Title: Homo sapiens Immunoglobulin heavy variable 1-69 (IGHV1-69) [P01742]

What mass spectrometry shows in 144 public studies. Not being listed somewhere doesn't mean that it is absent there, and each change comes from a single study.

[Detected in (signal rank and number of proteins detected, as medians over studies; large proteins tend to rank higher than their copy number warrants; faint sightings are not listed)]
* blood [#95 of 950 (1 study)]
* seroma fluid [#66 of 210 (1 study)]
* bronchoalveolar lavage fluid [#180 of 1400 (2 studies, 170 to 180)]
* stool [#97 of 370 (1 study)]
* saliva (microbial community with Homo sapiens) [#200 of 1100 (1 study)]
* blood serum [#140 of 400 (18 studies, middle half 88 to 180)]
* metastatic pancreatic ductal adenocarcinoma tumor [#610 of 7000 (1 study)]
* blood plasma [#150 of 370 (46 studies, middle half 120 to 180)]
* cerebrospinal fluid (Homo sapiens with Streptococcus pneumoniae) [#100 of 160 (1 study)]
* follicular fluid [#260 of 980 (1 study)]
* tumor interstitial fluid [#400 of 2200 (1 study)]
* cerebrospinal fluid [#270 of 960 (12 studies, middle half 210 to 320)]
* melanoma [#650 of 4800 (1 study)]
* tear fluid [#500 of 2700 (6 studies, 75 to 1500)]
* ocular surface [#380 of 1600 (1 study)]
* aqueous humor [#320 of 890 (4 studies, 71 to 480)]
* bronchoalveolar lavage fluid (Homo sapiens with Severe acute respiratory syndrome coronavirus 2) [#290 of 720 (1 study)]
* sonicate fluid [#500 of 1900 (2 studies, 94 to 900)]
* amniotic fluid [#500 of 1700 (2 studies, 350 to 650)]
* sputum [#510 of 1500 (2 studies, 200 to 820)]
* uterine fluid [#680 of 2400 (1 study)]
* trigeminal ganglion [#690 of 2300 (1 study)]
* heart [#1000 of 4300 (2 studies, 960 to 1100)]
* gingival crevicular fluid [#460 of 880 (1 study)]
* ovarian carcinoma [#1100 of 4400 (1 study)]
* pancreatic stroma [#1300 of 5300 (1 study)]
* skin [#1200 of 3400 (4 studies, 320 to 3200)]
* pleura [#1600 of 5500 (1 study)]
* liver metastasis [#1800 of 7000 (1 study)]
* head and neck squamous cell carcinoma tumor [#2100 of 9200 (1 study)]
* aortic valve [#1400 of 3800 (1 study)]
* lung tumor [#1900 of 6600 (3 studies, 1500 to 4000)]
* lymph node [#1200 of 2000 (1 study)]
* epithelium overlying fibroblastic foci [#1400 of 2500 (1 study)]
* kidney tubulointerstitium [#2300 of 6800 (1 study)]
* fibroblastic foci [#1600 of 2700 (1 study)]
* olfactory mucosa [#1900 of 3300 (1 study)]
* ovarian tumor [#3000 of 8100 (2 studies, 1600 to 4500)]
* tumor [#2800 of 6200 (1 study)]
* synovial membrane [#2900 of 7000 (1 study)]
* honeycomb cyst airway [#2300 of 3500 (1 study)]
* nasal mucosa [#2500 of 4000 (1 study)]
* exocrine pancreas parenchyma [#3400 of 5900 (1 study)]
* esophagus [#3800 of 6000 (1 study)]
* lung [#4100 of 7300 (2 studies, 4000 to 4200)]
* heart left ventricle [#3600 of 5600 (2 studies, 2000 to 5300)]

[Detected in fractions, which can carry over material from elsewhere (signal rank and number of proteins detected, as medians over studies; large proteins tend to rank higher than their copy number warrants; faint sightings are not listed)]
* urine, extracellular vesicles [#280 of 2800 (2 studies, 250 to 300)]
* blood plasma, extracellular vesicles [#200 of 930 (3 studies, 77 to 370)]
* saliva, extracellular vesicles [#290 of 1100 (1 study)]
* blood plasma, depleted of abundant proteins [#350 of 1600 (4 studies, 170 to 530)]
* platelets, secretome [#420 of 1900 (1 study)]

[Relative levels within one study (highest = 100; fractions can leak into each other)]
* fractions of blood plasma: whole 100, extracellular vesicles 82, depleted of abundant proteins 6

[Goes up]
* extracellular vesicles isolated from human amniotic fluid | term vs second trimester gestation | 4.8-fold (n=6)
* tissue-engineered human veins | reconditioning with whole blood vs decellularized | 5.6-fold (n=15)

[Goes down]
* adrenal gland tissue from children | adrenocortical tumour vs normal adrenal tissue | 1.5-fold (n=32)